# LOC100800659 (Alpha-1,4 glucan phosphorylase), Glycine max

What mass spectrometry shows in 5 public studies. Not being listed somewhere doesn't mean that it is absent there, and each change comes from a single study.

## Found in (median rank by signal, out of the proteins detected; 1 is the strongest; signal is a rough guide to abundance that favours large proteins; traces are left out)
• root: rank 83 of 5500 (1 study)
• alternative protein food: rank 250 of 4300 (1 study)
• radicle: rank 240 of 3100 (1 study)
• seed: rank 420 of 3500 (1 study)
• leaf: rank 3300 of 7200 (1 study)